# Serine hydroxymethyltransferase (LOC100192461) in Zea mays

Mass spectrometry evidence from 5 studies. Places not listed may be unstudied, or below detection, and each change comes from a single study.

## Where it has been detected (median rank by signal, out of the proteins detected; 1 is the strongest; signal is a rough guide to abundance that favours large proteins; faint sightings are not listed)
root (Zea mays with Herbaspirillum seropedicae)	rank 30 of 1000 (1 study)
root	rank 250 of 1600 (2 studies, 43 to 450)
leaf	rank 750 of 1500 (2 studies, 510 to 980)

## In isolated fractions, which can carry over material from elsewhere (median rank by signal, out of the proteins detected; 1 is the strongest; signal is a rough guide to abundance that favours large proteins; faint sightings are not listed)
root apoplast, apoplastic fluid	rank 30 of 1200 (1 study)

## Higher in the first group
roots of maize seedlings (var. Dekalb 7815) grown in CaCl2 solution | Herbaspirillum seropedicae HRC54 inoculation vs uninoculated | 1.9x (n=3)